== Cavia porcellus NAV1 (AAA domain-containing protein) [XP_003474888.2] ==

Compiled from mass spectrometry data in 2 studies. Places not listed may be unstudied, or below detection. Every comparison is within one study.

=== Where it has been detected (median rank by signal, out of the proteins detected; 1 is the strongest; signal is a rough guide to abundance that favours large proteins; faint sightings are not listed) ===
choroid  no. 2100 of 6700 (1 study)
retina  no. 3300 of 6600 (1 study)

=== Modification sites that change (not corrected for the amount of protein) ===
S1041 phosphorylation (XP_003474888.2): left ventricle free wall of guinea pig hearts | aortic constriction plus isoproterenol heart failure vs sham control | 1.9-fold lower (n=4)
S1041 phosphorylation (XP_003474888.2): left ventricle free wall of guinea pig hearts | SB p38 inhibitor treatment vs no inhibitor, both in aortic constriction plus isoproterenol heart failure | 2.4-fold higher (n=4)